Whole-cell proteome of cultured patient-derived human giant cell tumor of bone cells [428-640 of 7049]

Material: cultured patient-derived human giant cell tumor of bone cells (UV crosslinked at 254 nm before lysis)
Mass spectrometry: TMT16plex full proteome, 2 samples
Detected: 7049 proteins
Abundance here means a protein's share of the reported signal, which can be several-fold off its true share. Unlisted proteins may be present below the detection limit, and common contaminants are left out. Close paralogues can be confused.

428. RAB7A – Ras-related protein Rab-7a  470 ppm
429. SUPT5H – Transcription elongation factor SPT5  470 ppm
430. ILF2 – Interleukin enhancer-binding factor 2  470 ppm
431. EHD1 – EH domain-containing protein 1  460 ppm
432. CPNE1 – Copine-1  460 ppm
433. UTP20 – Small subunit processome component 20 homolog  460 ppm
434. RRM1 – Ribonucleoside-diphosphate reductase large subunit  460 ppm
435. NUP205 – Nuclear pore complex protein Nup205  460 ppm
436. SQOR – Sulfide:quinone oxidoreductase, mitochondrial  460 ppm
437. G3BP1 – Ras GTPase-activating protein-binding protein 1  460 ppm
438. ATXN2L – Ataxin-2-like protein  460 ppm
439. VARS1 – Valine--tRNA ligase  460 ppm, found in 1 of 2
440. FH – Fumarate hydratase, mitochondrial  460 ppm
441. RANGAP1 – Ran GTPase-activating protein 1  460 ppm
442. TPM3 – Tropomyosin alpha-3 chain  460 ppm
443. RPL11 – Large ribosomal subunit protein uL5  460 ppm
444. RPS8 – Small ribosomal subunit protein eS8  460 ppm
445. VPS35 – Vacuolar protein sorting-associated protein 35  460 ppm
446. DDX6 – Probable ATP-dependent RNA helicase DDX6  460 ppm
447. PGAM1 – Phosphoglycerate mutase 1  460 ppm
448. PSMC5 – 26S proteasome regulatory subunit 8  450 ppm
449. MAT2A – S-adenosylmethionine synthase isoform type-2  450 ppm
450. RPL14 – Large ribosomal subunit protein eL14  450 ppm
451. SMARCC1 – SWI/SNF complex subunit SMARCC1  450 ppm
452. HARS1 – Histidine--tRNA ligase, cytoplasmic  450 ppm
453. UQCRC2 – Cytochrome b-c1 complex subunit 2, mitochondrial  450 ppm
454. GOLGA3 – Golgin subfamily A member 3  450 ppm
455. TMPO – Lamina-associated polypeptide 2, isoform alpha  450 ppm
456. PLIN3 – Perilipin-3  450 ppm
457. VARS – Valine--tRNA ligase  450 ppm, found in 1 of 2
458. SRSF1 – Serine/arginine-rich-splicing factor 1  450 ppm
459. TRIP12 – E3 ubiquitin-protein ligase TRIP12  450 ppm
460. GOT1 – Aspartate aminotransferase, cytoplasmic  450 ppm
461. TXNRD1 – Thioredoxin reductase 1, cytoplasmic  450 ppm
462. PRKCSH – Glucosidase 2 subunit beta  450 ppm
463. SLC3A2 – 4F2 cell-surface antigen heavy chain  450 ppm
464. KHSRP – Far upstream element-binding protein 2  450 ppm
465. EML4 – Echinoderm microtubule-associated protein-like 4  440 ppm
466. DEK – Protein DEK  440 ppm
467. HGS – Hepatocyte growth factor-regulated tyrosine kinase substrate  440 ppm
468. PSMC6 – 26S protease regulatory subunit 10B  440 ppm
469. RAN – GTP-binding nuclear protein Ran  440 ppm
470. PUF60 – Poly(U)-binding-splicing factor PUF60  440 ppm
471. SEPTIN9 – Septin-9  440 ppm
472. CORO1C – Coronin-1C  440 ppm
473. EIF2A – Eukaryotic translation initiation factor 2A  440 ppm
474. CLIP1 – CAP-Gly domain-containing linker protein 1  440 ppm
475. NIBAN2 – Protein Niban 2  440 ppm
476. AP1M1 – AP-1 complex subunit mu-1  440 ppm
477. AP3D1 – AP-3 complex subunit delta-1  440 ppm
478. PGD – 6-phosphogluconate dehydrogenase, decarboxylating  440 ppm
479. NUP153 – Nuclear pore complex protein Nup153  440 ppm
480. CUL1 – Cullin-1  440 ppm
481. RPS13 – Small ribosomal subunit protein uS15  440 ppm
482. FNBP1 – FNBP1 protein  440 ppm
483. PSME2 – Proteasome activator complex subunit 2  440 ppm
484. EIF3I – Eukaryotic translation initiation factor 3 subunit I  440 ppm
485. ASPH – Aspartyl/asparaginyl beta-hydroxylase  440 ppm
486. EEF1B2 – Elongation factor 1-beta  440 ppm
487. PPP1R12A – Protein phosphatase 1 regulatory subunit 12A  440 ppm
488. TRIM25 – E3 ubiquitin/ISG15 ligase TRIM25  440 ppm
489. ARPC1B – Actin-related protein 2/3 complex subunit 1B  440 ppm
490. BZW2 – Basic leucine zipper and W2 domain-containing protein 2  440 ppm
491. MCAM – Cell surface glycoprotein MUC18  440 ppm
492. RPL8 – Large ribosomal subunit protein uL2  440 ppm
493. PSMC4 – 26S proteasome regulatory subunit 6B  440 ppm
494. DNTTIP2 – Deoxynucleotidyltransferase terminal-interacting protein 2  440 ppm
495. MOV10 – Helicase MOV-10  430 ppm
496. CORO1B – Coronin-1B  430 ppm
497. HNRNPA3 – Heterogeneous nuclear ribonucleoprotein A3  430 ppm
498. PTPRC – Receptor-type tyrosine-protein phosphatase C  430 ppm
499. USP14 – Ubiquitin carboxyl-terminal hydrolase 14  430 ppm
500. SMARCA5 – SWI/SNF-related matrix-associated actin-dependent regulator of chromatin subfamily A member 5  430 ppm
501. TPD52L2 – Tumor protein D54  430 ppm
502. CFL1 – Cofilin-1  430 ppm
503. STUB1 – E3 ubiquitin-protein ligase CHIP  430 ppm
504. HP1BP3 – Heterochromatin protein 1-binding protein 3  430 ppm
505. DDX42 – ATP-dependent RNA helicase DDX42  420 ppm
506. LASP1 – LIM and SH3 domain protein 1  420 ppm
507. ARHGDIA – Rho GDP-dissociation inhibitor 1  420 ppm
508. GOLGA4 – Golgin subfamily A member 4  420 ppm
509. PGM1 – Phosphoglucomutase-1  420 ppm
510. CHORDC1 – Cysteine and histidine-rich domain-containing protein 1  420 ppm
511. PALM2AKAP2 – PALM2-AKAP2 fusion protein  420 ppm
512. RPL6 – Large ribosomal subunit protein eL6  420 ppm
513. DKC1 – H/ACA ribonucleoprotein complex subunit DKC1  420 ppm
514. MIA3 – Transport and Golgi organization protein 1 homolog  420 ppm
515. ERAP2 – Endoplasmic reticulum aminopeptidase 2  420 ppm
516. HSPA1B – Heat shock 70 kDa protein 1B  420 ppm
517. LYAR – Cell growth-regulating nucleolar protein  420 ppm
518. ATP5F1C – ATP synthase F(1) complex subunit gamma, mitochondrial  420 ppm
519. PRDX1 – Peroxiredoxin-1  420 ppm
520. RPL15 – Large ribosomal subunit protein eL15  420 ppm
521. MYO9B – Unconventional myosin-IXb  410 ppm
522. PSMD3 – 26S proteasome non-ATPase regulatory subunit 3  410 ppm
523. LAMB1 – Laminin subunit beta-1  410 ppm
524. ATP5PO – ATP synthase peripheral stalk subunit OSCP, mitochondrial  410 ppm
525. CNDP2 – Cytosolic non-specific dipeptidase  410 ppm
526. PRDX6 – Peroxiredoxin-6  410 ppm
527. RALY – RNA-binding protein Raly  410 ppm
528. TPM4 – Tropomyosin alpha-4 chain  410 ppm
529. DNAJC3 – DnaJ homolog subfamily C member 3  410 ppm
530. ACIN1 – Apoptotic chromatin condensation inducer in the nucleus  410 ppm
531. CTNND1 – Catenin delta-1  410 ppm
532. IGF2BP2 – Insulin-like growth factor 2 mRNA-binding protein 2  410 ppm
533. USP7 – Ubiquitin carboxyl-terminal hydrolase 7  410 ppm
534. SEC23IP – SEC23-interacting protein  410 ppm
535. UTP14A – U3 small nucleolar RNA-associated protein 14 homolog A  410 ppm
536. NUP155 – Nuclear pore complex protein Nup155  410 ppm
537. DDX46 – Probable ATP-dependent RNA helicase DDX46  410 ppm
538. PBK – Lymphokine-activated killer T-cell-originated protein kinase  410 ppm
539. SIN3A – Paired amphipathic helix protein Sin3a  410 ppm
540. TNKS1BP1 – 182 kDa tankyrase-1-binding protein  410 ppm
541. PPID – Peptidyl-prolyl cis-trans isomerase D  410 ppm
542. TEX10 – Testis-expressed protein 10  410 ppm
543. NDUFV1 – NADH dehydrogenase (Ubiquinone) flavoprotein 1, 51kDa, isoform CRA_c  410 ppm
544. NNT – NAD(P) transhydrogenase, mitochondrial  400 ppm
545. F3 – Tissue factor  400 ppm
546. STRAP – Serine-threonine kinase receptor-associated protein  400 ppm
547. HIP1R – Huntingtin-interacting protein 1-related protein  400 ppm
548. GEMIN5 – Gem-associated protein 5  400 ppm
549. PSAT1 – Phosphoserine aminotransferase  400 ppm
550. WARS1 – Tryptophan--tRNA ligase, cytoplasmic  400 ppm
551. PTPN23 – Tyrosine-protein phosphatase non-receptor type 23  400 ppm
552. NMD3 – 60S ribosomal export protein NMD3  400 ppm
553. PTGR1 – Prostaglandin reductase 1  400 ppm
554. ZNF638 – Zinc finger protein 638  400 ppm
555. EMC1 – ER membrane protein complex subunit 1  400 ppm
556. SRPRA – Signal recognition particle receptor subunit alpha  400 ppm
557. HMGB2 – High mobility group protein B2  400 ppm
558. GAPVD1 – GTPase-activating protein and VPS9 domain-containing protein 1  400 ppm
559. PABPC1 – Polyadenylate-binding protein 1  400 ppm
560. PFAS – Phosphoribosylformylglycinamidine synthase  400 ppm
561. RPL13 – Large ribosomal subunit protein eL13  400 ppm
562. ZC3HAV1 – Zinc finger CCCH-type antiviral protein 1  400 ppm
563. APMAP – Adipocyte plasma membrane-associated protein  400 ppm
564. PPP2R1A – Serine/threonine-protein phosphatase 2A 65 kDa regulatory subunit A alpha isoform  390 ppm
565. DNAJC9 – DnaJ homolog subfamily C member 9  390 ppm
566. EIF2S3 – Eukaryotic translation initiation factor 2 subunit 3  390 ppm
567. EPB41L2 – Band 4.1-like protein 2  390 ppm
568. DPP9 – Dipeptidyl peptidase 9  390 ppm
569. SPAG9 – C-Jun-amino-terminal kinase-interacting protein 4  390 ppm
570. GPI – Glucose-6-phosphate isomerase  390 ppm, found in 1 of 2
571. ECHS1 – Enoyl-CoA hydratase, mitochondrial  390 ppm
572. IPO5 – Importin-5  390 ppm
573. SNRPD2 – Small nuclear ribonucleoprotein Sm D2  390 ppm
574. RBM28 – RNA-binding protein 28  390 ppm
575. LUZP1 – Leucine zipper protein 1  390 ppm
576. ARCN1 – Archain 1, isoform CRA_a  390 ppm
577. PRPF19 – Pre-mRNA-processing factor 19  390 ppm
578. PLXNB2 – Plexin-B2  390 ppm
579. HECTD1 – E3 ubiquitin-protein ligase HECTD1  390 ppm
580. PLAA – Phospholipase A-2-activating protein  390 ppm
581. SERPINB6 – Serpin B6  390 ppm
582. SLC25A24 – Mitochondrial adenyl nucleotide antiporter SLC25A24  390 ppm
583. VAPA – Vesicle-associated membrane protein-associated protein A  390 ppm
584. UFL1 – E3 UFM1-protein ligase 1  390 ppm
585. KNTC1 – Kinetochore-associated protein 1  390 ppm
586. IPO9 – Importin-9  390 ppm
587. SFXN3 – Sideroflexin  390 ppm
588. DNM1L – Dynamin-1-like protein  380 ppm
589. PRMT5 – Protein arginine N-methyltransferase 5  380 ppm
590. CD2AP – CD2-associated protein  380 ppm
591. GBF1 – Golgi-specific brefeldin A-resistance guanine nucleotide exchange factor 1  380 ppm
592. SNX6 – Sorting nexin 6, isoform CRA_b  380 ppm
593. OXCT1 – Succinyl-CoA:3-ketoacid coenzyme A transferase 1, mitochondrial  380 ppm
594. FAM120A – Constitutive coactivator of PPAR-gamma-like protein 1  380 ppm
595. RPL17 – 60S ribosomal protein L17  380 ppm
596. AP2A1 – AP-2 complex subunit alpha-1  380 ppm
597. COPS4 – COP9 signalosome complex subunit 4  380 ppm
598. CUL4B – Cullin 4B, isoform CRA_e  380 ppm
599. ATP2A2 – Sarcoplasmic/endoplasmic reticulum calcium ATPase 2  380 ppm
600. DBN1 – Drebrin  380 ppm
601. HSPB1 – Heat shock protein beta-1  380 ppm
602. ERP29 – Endoplasmic reticulum resident protein 29  380 ppm
603. RFC4 – Replication factor C subunit 4  380 ppm
604. GSTP1 – Glutathione S-transferase P  380 ppm
605. ALYREF – THO complex subunit 4  380 ppm
606. GTF2I – General transcription factor II-I  380 ppm
607. LMAN1 – Protein ERGIC-53  380 ppm
608. RNMT – mRNA cap guanine-N(7) methyltransferase  380 ppm
609. GFM1 – Elongation factor G, mitochondrial  380 ppm
610. UBAP2L – Ubiquitin-associated protein 2-like  380 ppm
611. FARSB – Phenylalanine--tRNA ligase beta subunit  380 ppm
612. PABPC4 – Polyadenylate-binding protein 4  380 ppm
613. ARHGEF2 – Rho guanine nucleotide exchange factor 2  380 ppm
614. LAP3 – Cytosol aminopeptidase  370 ppm
615. XPNPEP1 – Xaa-Pro aminopeptidase 1  370 ppm
616. PHGDH – D-3-phosphoglycerate dehydrogenase  370 ppm
617. SNW1 – SNW domain-containing protein 1  370 ppm
618. CHMP1B – Charged multivesicular body protein 1b  370 ppm
619. AKAP9 – A-kinase anchor protein 9  370 ppm
620. RPL12 – Large ribosomal subunit protein uL11  370 ppm
621. KIF4A – Chromosome-associated kinesin KIF4A  370 ppm
622. SWAP70 – Switch-associated protein 70  370 ppm
623. LTN1 – E3 ubiquitin-protein ligase listerin  370 ppm
624. ACTR3 – Actin-related protein 3  370 ppm
625. IK – Protein Red  370 ppm
626. BUB3 – Mitotic checkpoint protein BUB3  370 ppm
627. CUL3 – Cullin-3  370 ppm
628. UGP2 – UTP--glucose-1-phosphate uridylyltransferase  370 ppm
629. RB1 – Retinoblastoma-associated protein  370 ppm
630. MYLK – Myosin light chain kinase, smooth muscle  370 ppm
631. NASP – Nuclear autoantigenic sperm protein  370 ppm
632. NSFL1C – NSFL1 cofactor p47  370 ppm
633. ACTL6A – Actin-like protein 6A  370 ppm
634. UNC45A – Protein unc-45 homolog A  370 ppm
635. WDR11 – WD repeat-containing protein 11  370 ppm
636. GALNT2 – Polypeptide N-acetylgalactosaminyltransferase 2  370 ppm
637. EIF3D – Eukaryotic translation initiation factor 3 subunit D  370 ppm
638. MTAP – S-methyl-5'-thioadenosine phosphorylase  370 ppm
639. PLOD2 – Procollagen-lysine,2-oxoglutarate 5-dioxygenase 2  370 ppm
640. PNP – Purine nucleoside phosphorylase  370 ppm